## AQP1 (Aquaporin-1), Sus scrofa [Q6PQZ1]

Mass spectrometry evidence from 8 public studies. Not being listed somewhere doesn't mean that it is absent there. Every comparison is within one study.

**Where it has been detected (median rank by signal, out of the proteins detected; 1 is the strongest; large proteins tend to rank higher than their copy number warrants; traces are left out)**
cartilage; rank 17 of 54 (1 study)
kidney; rank 600 of 3300 (1 study)
lung lower lobe; rank 1300 of 3200 (1 study)
lung upper lobe; rank 1400 of 2900 (1 study)
lung; rank 2000 of 4200 (2 studies, 1500 to 2400)
ileum; rank 1900 of 3300 (1 study)
endometrium; rank 2700 of 5100 (1 study)
longissimus dorsi muscle; rank 2700 of 5100 (1 study)

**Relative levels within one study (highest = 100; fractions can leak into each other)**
jejunum 100, proximal colon 34, distal colon 34

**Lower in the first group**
longissimus dorsi muscle of large-body Lijiang pigs | 6 months vs 0 months old, large-body Lijiang pigs | 2.7x (n=3)
longissimus dorsi muscle of small-body Lijiang pigs | 6 months vs 0 months old, small-body Lijiang pigs | 1.6x (n=3)

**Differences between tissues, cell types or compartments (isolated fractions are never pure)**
gastrointestinal mucus of adult pig | jejunum vs proximal colon | 2.6x higher (n=3)